Danio rerio abcf3 – ATP-binding cassette sub-family F member 3 [A0A8M6Z1M3]

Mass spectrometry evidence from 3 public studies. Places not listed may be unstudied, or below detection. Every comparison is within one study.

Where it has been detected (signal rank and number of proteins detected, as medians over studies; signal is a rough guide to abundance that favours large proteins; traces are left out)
* liver: rank 1300 of 5200 (1 study)
* embryo: rank 2300 of 7700 (1 study)
* sperm: rank 3200 of 4700 (1 study)